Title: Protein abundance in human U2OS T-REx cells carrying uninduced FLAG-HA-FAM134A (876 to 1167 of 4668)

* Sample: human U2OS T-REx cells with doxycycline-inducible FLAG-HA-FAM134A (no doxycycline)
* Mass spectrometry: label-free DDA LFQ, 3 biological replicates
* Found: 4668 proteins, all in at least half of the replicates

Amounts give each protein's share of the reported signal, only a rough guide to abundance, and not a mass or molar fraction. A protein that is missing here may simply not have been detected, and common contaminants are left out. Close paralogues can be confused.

ARPC1B (Actin-related protein 2/3 complex subunit 1B): 0.018%; CYC1 (Cytochrome c1, heme protein, mitochondrial): 0.018%; TCEA1 (Transcription elongation factor A protein 1): 0.018%; ELOB (Elongin-B): 0.018%; AKAP12 (A-kinase anchor protein 12): 0.018%; RBM8A (RNA-binding protein 8A): 0.018%; NDC80 (Kinetochore protein NDC80 homolog): 0.018%; SUCLG1 (Succinate--CoA ligase [ADP/GDP-forming] subunit alpha, mitochondrial): 0.017%; SMC3 (Structural maintenance of chromosomes protein 3): 0.017%; TTLL12 (Tubulin--tyrosine ligase-like protein 12): 0.017%; SPR (Sepiapterin reductase): 0.017%; DLST (Dihydrolipoyllysine-residue succinyltransferase component of 2-oxoglutarate dehydrogenase complex, mitochondrial): 0.017%; PYGL (Glycogen phosphorylase, liver form): 0.017%; YARS2 (Tyrosine--tRNA ligase, mitochondrial): 0.017%; PEPD (Xaa-Pro dipeptidase): 0.017%; ARFGAP1 (ADP-ribosylation factor GTPase-activating protein 1): 0.017%; XRN2 (5'-3' exoribonuclease 2): 0.017%; VASP (Vasodilator-stimulated phosphoprotein): 0.017%; CFL2 (Cofilin-2): 0.017%; SPAG9 (C-Jun-amino-terminal kinase-interacting protein 4): 0.017%; UNC13D (Protein unc-13 homolog D): 0.017%; PPP1R14B (Protein phosphatase 1 regulatory subunit 14B): 0.017%; ADRM1 (Proteasomal ubiquitin receptor ADRM1): 0.017%; VAPB (Vesicle-associated membrane protein-associated protein B/C): 0.017%.
SYNE2 (Nesprin-2): 0.017%; PDAP1 (28 kDa heat- and acid-stable phosphoprotein): 0.017%; GLOD4 (Glyoxalase domain-containing protein 4): 0.017%; QPRT (Nicotinate-nucleotide pyrophosphorylase [carboxylating]): 0.017%; RPL36 (Large ribosomal subunit protein eL36): 0.017%; UROD (Uroporphyrinogen decarboxylase): 0.017%; LYPLA2 (Acyl-protein thioesterase 2): 0.017%; PAPSS1 (Bifunctional 3'-phosphoadenosine 5'-phosphosulfate synthase 1): 0.017%; MYG1 (MYG1 exonuclease): 0.017%; PRPF8 (Pre-mRNA-processing-splicing factor 8): 0.017%; SNX8 (Sorting nexin-8): 0.017%; BAG3 (BAG family molecular chaperone regulator 3): 0.017%; ALDH2 (Aldehyde dehydrogenase, mitochondrial): 0.017%; PAIP1 (Polyadenylate-binding protein-interacting protein 1): 0.017%; RAB6A (Ras-related protein Rab-6A): 0.016%; AP2A1 (AP-2 complex subunit alpha-1): 0.016%; GNPNAT1 (Glucosamine 6-phosphate N-acetyltransferase): 0.016%; GRB2 (Growth factor receptor-bound protein 2): 0.016%; SH3BGRL3 (SH3 domain-binding glutamic acid-rich-like protein 3): 0.016%; ELAC2 (Zinc phosphodiesterase ELAC protein 2): 0.016%; TRIP6 (Thyroid receptor-interacting protein 6): 0.016%; TRIP13 (Pachytene checkpoint protein 2 homolog): 0.016%; NRDC (Nardilysin): 0.016%; OCIAD2 (OCIA domain-containing protein 2): 0.016%.
ARPC3 (Actin-related protein 2/3 complex subunit 3): 0.016%; CD44 (CD44 antigen): 0.016%; LPP (Lipoma-preferred partner): 0.016%; KIF2C (Kinesin-like protein KIF2C): 0.016%; HNRNPH1 (Heterogeneous nuclear ribonucleoprotein H): 0.016%; RPL36AL (Ribosomal protein eL42-like): 0.016%; SNRPB/SNRPN (Small nuclear ribonucleoprotein-associated proteins B and B'): 0.016%; TIPRL (TIP41-like protein): 0.016%; PPP2R2A (Serine/threonine-protein phosphatase 2A 55 kDa regulatory subunit B alpha isoform): 0.016%; ETFB (Electron transfer flavoprotein subunit beta): 0.016%; UBXN1 (UBX domain-containing protein 1): 0.016%; CD9 (CD9 antigen): 0.016%; AP2M1 (AP-2 complex subunit mu): 0.016%; PABPC4 (Polyadenylate-binding protein 4): 0.016%; SRM (Spermidine synthase): 0.016%; RAD23B (UV excision repair protein RAD23 homolog B): 0.016%; SEC23IP (SEC23-interacting protein): 0.016%; SH3GL1 (Endophilin-A2): 0.016%; NUDT1 (Oxidized purine nucleoside triphosphate hydrolase): 0.016%; USP15 (Ubiquitin carboxyl-terminal hydrolase 15): 0.016%; FKBP1A (Peptidyl-prolyl cis-trans isomerase FKBP1A): 0.016%; MTPN (Myotrophin): 0.016%; EIF2B1 (Translation initiation factor eIF2B subunit alpha): 0.016%; CNP (2',3'-cyclic-nucleotide 3'-phosphodiesterase): 0.016%.
NPLOC4 (Nuclear protein localization protein 4 homolog): 0.016%; HPRT1 (Hypoxanthine-guanine phosphoribosyltransferase): 0.016%; TUBG1/TUBG2 (Tubulin gamma-1 chain): 0.016%; COPS2 (COP9 signalosome complex subunit 2): 0.016%; SGTA (Small glutamine-rich tetratricopeptide repeat-containing protein alpha): 0.016%; PFDN1 (Prefoldin subunit 1): 0.016%; PSMD9 (26S proteasome non-ATPase regulatory subunit 9): 0.016%; EPHA2 (Ephrin type-A receptor 2): 0.016%; SNX6 (Sorting nexin-6): 0.015%; SSBP1 (Single-stranded DNA-binding protein, mitochondrial): 0.015%; PDHB (Pyruvate dehydrogenase E1 component subunit beta, mitochondrial): 0.015%; ARPC4 (Actin-related protein 2/3 complex subunit 4): 0.015%; EIF2B3 (Translation initiation factor eIF2B subunit gamma): 0.015%; SLIRP (SRA stem-loop-interacting RNA-binding protein, mitochondrial): 0.015%; NUDT5 (ADP-sugar pyrophosphatase): 0.015%; UBE2D3/UBE2D2 (Ubiquitin-conjugating enzyme E2 D3): 0.015%; PPT1 (Palmitoyl-protein thioesterase 1): 0.015%; RNPEP (Aminopeptidase B): 0.015%; YTHDF2 (YTH domain-containing family protein 2): 0.015%; PFKL (ATP-dependent 6-phosphofructokinase, liver type): 0.015%; H0YC42 (Tumor protein D52): 0.015%; PFDN6 (Prefoldin subunit 6): 0.015%; HEXIM1 (Protein HEXIM1): 0.015%; SRRM2 (Serine/arginine repetitive matrix protein 2): 0.015%.
COPE (Coatomer subunit epsilon): 0.015%; NME7 (Nucleoside diphosphate kinase homolog 7): 0.015%; SEH1L (Nucleoporin SEH1): 0.015%; VPS29 (Vacuolar protein sorting-associated protein 29): 0.015%; DNAJC9 (DnaJ homolog subfamily C member 9): 0.015%; MATR3 (Matrin-3): 0.015%; EIF2B4 (Translation initiation factor eIF2B subunit delta): 0.015%; HSBP1 (Heat shock factor-binding protein 1): 0.015%; S100A13 (Protein S100-A13): 0.015%; LIMS1 (LIM and senescent cell antigen-like-containing domain protein 1): 0.015%; XPNPEP1 (Xaa-Pro aminopeptidase 1): 0.015%; TSNAX (Translin-associated protein X): 0.015%; MOB1A (MOB kinase activator 1A): 0.015%; MAP1B (Microtubule-associated protein 1B): 0.015%; REXO2 (Oligoribonuclease, mitochondrial): 0.015%; SMYD5 (Protein-lysine N-trimethyltransferase SMYD5): 0.015%; MYDGF (Myeloid-derived growth factor): 0.015%; RAP1B (Ras-related protein Rap-1b): 0.014%; PPP3CA (Protein phosphatase 3 catalytic subunit alpha): 0.014%; RDH11 (Retinol dehydrogenase 11): 0.014%; UBE2M (NEDD8-conjugating enzyme Ubc12): 0.014%; TMOD3 (Tropomodulin-3): 0.014%; PSMD5 (26S proteasome non-ATPase regulatory subunit 5): 0.014%; NIBAN2 (Protein Niban 2): 0.014%.
OXCT1 (Succinyl-CoA:3-ketoacid coenzyme A transferase 1, mitochondrial): 0.014%; GMFB (Glia maturation factor beta): 0.014%; NFKB2 (Nuclear factor NF-kappa-B p100 subunit): 0.014%; MYOF (Myoferlin): 0.014%; SDHB (Succinate dehydrogenase [ubiquinone] iron-sulfur subunit, mitochondrial): 0.014%; ACTB (Actin, cytoplasmic 1): 0.014%; ACAA2 (3-ketoacyl-CoA thiolase, mitochondrial): 0.014%; COLGALT1 (Procollagen galactosyltransferase 1): 0.014%; FAM98B (Protein FAM98B): 0.014%; GSTZ1 (Maleylacetoacetate isomerase): 0.014%; SRSF2 (Serine/arginine-rich splicing factor 2): 0.014%; CAT (Catalase): 0.014%; PTMS (Parathymosin): 0.014%; ERC1 (ELKS/Rab6-interacting/CAST family member 1): 0.014%; CPSF6 (Cleavage and polyadenylation specificity factor subunit 6): 0.014%; S100A2 (Protein S100-A2): 0.014%; PTRH2 (Peptidyl-tRNA hydrolase 2, mitochondrial): 0.014%; ALDOC (Fructose-bisphosphate aldolase C): 0.014%; HSPBP1 (Hsp70-binding protein 1): 0.014%; ROCK2 (Rho-associated protein kinase 2): 0.014%; PAFAH1B2 (Platelet-activating factor acetylhydrolase IB subunit alpha2): 0.014%; NHERF1 (Na(+)/H(+) exchange regulatory cofactor NHE-RF1): 0.014%; SPAG5 (Sperm-associated antigen 5): 0.014%; RPS28 (Small ribosomal subunit protein eS28): 0.014%.
WBP11 (WW domain-binding protein 11): 0.014%; PXN (Paxillin): 0.014%; PLPBP (Pyridoxal phosphate homeostasis protein): 0.014%; MRPS34 (Small ribosomal subunit protein mS34): 0.014%; PLXNB2 (Plexin-B2): 0.014%; OGFR (Opioid growth factor receptor): 0.014%; EZHIP (EZH inhibitory protein): 0.013%; MEMO1 (Protein MEMO1): 0.013%; SEC13 (Protein SEC13 homolog): 0.013%; UPF1 (Regulator of nonsense transcripts 1): 0.013%; ANXA4 (Annexin A4): 0.013%; SNRPD3 (Small nuclear ribonucleoprotein Sm D3): 0.013%; OXSR1 (Serine/threonine-protein kinase OSR1): 0.013%; PTGES2 (Prostaglandin E synthase 2): 0.013%; PSMD4 (26S proteasome non-ATPase regulatory subunit 4): 0.013%; ACADM (Medium-chain specific acyl-CoA dehydrogenase, mitochondrial): 0.013%; RANBP2 (E3 SUMO-protein ligase RanBP2): 0.013%; EFHD2 (EF-hand domain-containing protein D2): 0.013%; SMARCC2 (SWI/SNF complex subunit SMARCC2): 0.013%; IPO9 (Importin-9): 0.013%; ITPA (Inosine triphosphate pyrophosphatase): 0.013%; RPS6KA1 (Ribosomal protein S6 kinase alpha-1): 0.013%; ANP32E (Acidic leucine-rich nuclear phosphoprotein 32 family member E): 0.013%; RPIA (Ribose-5-phosphate isomerase): 0.013%.
NMD3 (60S ribosomal export protein NMD3): 0.013%; PFN2 (Profilin-2): 0.013%; MAP2K3 (Dual specificity mitogen-activated protein kinase kinase 3): 0.013%; KPNA4 (Importin subunit alpha-3): 0.013%; FADS2 (Acyl-CoA 6-desaturase): 0.013%; PYCR2 (Pyrroline-5-carboxylate reductase 2): 0.013%; FLII (Protein flightless-1 homolog): 0.013%; ARPC2 (Actin-related protein 2/3 complex subunit 2): 0.013%; NRBP1 (Nuclear receptor-binding protein): 0.013%; NAPG (Gamma-soluble NSF attachment protein): 0.013%; XPO5 (Exportin-5): 0.013%; SCFD1 (Sec1 family domain-containing protein 1): 0.013%; ACTL6A (Actin-like protein 6A): 0.013%; PRKAR2A (cAMP-dependent protein kinase type II-alpha regulatory subunit): 0.013%; IVD (Isovaleryl-CoA dehydrogenase, mitochondrial): 0.013%; LMAN1 (Protein ERGIC-53): 0.013%; ILVBL (2-hydroxyacyl-CoA lyase 2): 0.013%; ABCF1 (ATP-binding cassette sub-family F member 1): 0.013%; EIF3K (Eukaryotic translation initiation factor 3 subunit K): 0.013%; BAIAP2 (BAR/IMD domain-containing adapter protein 2): 0.013%; SF3A2 (Splicing factor 3A subunit 2): 0.013%; LAMP1 (Lysosome-associated membrane glycoprotein 1): 0.013%; RRP12 (RRP12-like protein): 0.013%; HMGB3 (High mobility group protein B3): 0.013%.
SF3B4 (Splicing factor 3B subunit 4): 0.013%; CRYZ (Quinone oxidoreductase): 0.013%; SNX12 (Sorting nexin-12): 0.013%; NAA10 (N-alpha-acetyltransferase 10): 0.013%; UBAP2L (Ubiquitin-associated protein 2-like): 0.013%; DDT (D-dopachrome decarboxylase): 0.013%; EIF2B5 (Translation initiation factor eIF2B subunit epsilon): 0.013%; PCBD1 (Pterin-4-alpha-carbinolamine dehydratase): 0.013%; CD2AP (CD2-associated protein): 0.013%; RBP1 (Retinol-binding protein 1): 0.013%; DNAJB11 (DnaJ homolog subfamily B member 11): 0.013%; CCDC124 (Coiled-coil domain-containing protein 124): 0.013%; LSM7 (U6 snRNA-associated Sm-like protein LSm7): 0.013%; SCP2 (Sterol carrier protein 2): 0.013%; CYP51A1 (Lanosterol 14-alpha demethylase): 0.012%; TCOF1 (Treacle protein): 0.012%; TNS3 (Tensin-3): 0.012%; NAPA (Alpha-soluble NSF attachment protein): 0.012%; BZW2 (eIF5-mimic protein 1): 0.012%; GGCT (Gamma-glutamylcyclotransferase): 0.012%; GALNT2 (Polypeptide N-acetylgalactosaminyltransferase 2): 0.012%; CRKL (Crk-like protein): 0.012%; MACF1 (Microtubule-actin cross-linking factor 1, isoforms 1/2/3/4/5): 0.012%; TATDN1 (Deoxyribonuclease TATDN1): 0.012%.
TMX1 (Thioredoxin-related transmembrane protein 1): 0.012%; CDK2 (Cyclin-dependent kinase 2): 0.012%; CUL4A (Cullin-4A): 0.012%; COX5A (Cytochrome c oxidase subunit 5A, mitochondrial): 0.012%; MAT2B (Methionine adenosyltransferase 2 subunit beta): 0.012%; WDR77 (Methylosome protein WDR77): 0.012%; EDC4 (Enhancer of mRNA-decapping protein 4): 0.012%; PGM2 (Phosphopentomutase): 0.012%; ALYREF (THO complex subunit 4): 0.012%; MTA2 (Metastasis-associated protein MTA2): 0.012%; SEPTIN10 (Septin-10): 0.012%; DYNC1I2 (Cytoplasmic dynein 1 intermediate chain 2): 0.012%; EIF2S2 (Eukaryotic translation initiation factor 2 subunit 2): 0.012%; CYB5A (Cytochrome b5): 0.012%; SUCLG2 (Succinate--CoA ligase [GDP-forming] subunit beta, mitochondrial): 0.012%; IST1 (IST1 homolog): 0.012%; SRSF3 (Serine/arginine-rich splicing factor 3): 0.012%; POLD1 (DNA polymerase delta catalytic subunit): 0.012%; MPST (3-mercaptopyruvate sulfurtransferase): 0.012%; SRSF6 (Serine/arginine-rich splicing factor 6): 0.012%; ERLIN1 (Erlin-1): 0.012%; CCDC6 (Coiled-coil domain-containing protein 6): 0.012%; CIAO1 (Probable cytosolic iron-sulfur protein assembly protein CIAO1): 0.012%; EHD4 (EH domain-containing protein 4): 0.012%.
FDFT1 (Squalene synthase): 0.012%; IDH3B (Isocitrate dehydrogenase [NAD] subunit beta, mitochondrial): 0.012%; TRMT10C (tRNA methyltransferase 10 homolog C): 0.012%; BOP1 (Ribosome biogenesis protein BOP1): 0.012%; SLC25A13 (Electrogenic aspartate/glutamate antiporter SLC25A13, mitochondrial): 0.012%; RAB14 (Ras-related protein Rab-14): 0.012%; AIP (AH receptor-interacting protein): 0.012%; KLC1 (Kinesin light chain 1): 0.012%; MCMBP (Mini-chromosome maintenance complex-binding protein): 0.012%; CROCC (Rootletin): 0.012%; DTYMK (Thymidylate kinase): 0.012%; BCCIP (BRCA2 and CDKN1A-interacting protein): 0.012%; SMARCA4 (SWI/SNF-related matrix-associated actin-dependent regulator of chromatin subfamily A member 4): 0.012%; PPP6C (Serine/threonine-protein phosphatase 6 catalytic subunit): 0.012%; DUSP3 (Dual specificity protein phosphatase 3): 0.012%; PLCB3 (1-phosphatidylinositol 4,5-bisphosphate phosphodiesterase beta-3): 0.012%; TXNDC17 (Thioredoxin domain-containing protein 17): 0.012%; POLA1 (DNA polymerase alpha catalytic subunit): 0.012%; LRPAP1 (Alpha-2-macroglobulin receptor-associated protein): 0.012%; LIG1 (DNA ligase 1): 0.012%; GINS4 (DNA replication complex GINS protein SLD5): 0.012%; TRIO (Triple functional domain protein): 0.012%; DDX21 (Nucleolar RNA helicase 2): 0.012%; FARSB (Phenylalanine--tRNA ligase beta subunit): 0.012%.
RBM12 (RNA-binding protein 12): 0.012%; CHCHD2/CHCHD2P9 (Coiled-coil-helix-coiled-coil-helix domain-containing protein 2): 0.012%; LGALS3 (Galectin-3): 0.012%; UBE2O ((E3-independent) E2 ubiquitin-conjugating enzyme): 0.012%; AASDHPPT (L-aminoadipate-semialdehyde dehydrogenase-phosphopantetheinyl transferase): 0.012%; USP11 (Ubiquitin carboxyl-terminal hydrolase 11): 0.012%; USP47 (Ubiquitin carboxyl-terminal hydrolase 47): 0.012%; TMA7 (Translation machinery-associated protein 7): 0.012%; RFC4 (Replication factor C subunit 4): 0.012%; PTPN23 (Tyrosine-protein phosphatase non-receptor type 23): 0.011%; RPL38 (Large ribosomal subunit protein eL38): 0.011%; UFM1 (Ubiquitin-fold modifier 1): 0.011%; PDGFRB (Platelet-derived growth factor receptor beta): 0.011%; AK4 (Adenylate kinase 4, mitochondrial): 0.011%; PRRC1 (Protein PRRC1): 0.011%; VPS26A (Vacuolar protein sorting-associated protein 26A): 0.011%; PPP4R1 (Serine/threonine-protein phosphatase 4 regulatory subunit 1): 0.011%; DNMT1 (DNA (cytosine-5)-methyltransferase 1): 0.011%; ATG3 (Ubiquitin-like-conjugating enzyme ATG3): 0.011%; WDR12 (Ribosome biogenesis protein WDR12): 0.011%; RPA3 (Replication protein A 14 kDa subunit): 0.011%; NDRG3 (Protein NDRG3): 0.011%; SRPRA (Signal recognition particle receptor subunit alpha): 0.011%; REPS1 (RalBP1-associated Eps domain-containing protein 1): 0.011%.
BAG6 (Large proline-rich protein BAG6): 0.011%; ERBIN (Erbin): 0.011%; PMPCB (Mitochondrial-processing peptidase subunit beta): 0.011%; ILF2 (Interleukin enhancer-binding factor 2): 0.011%.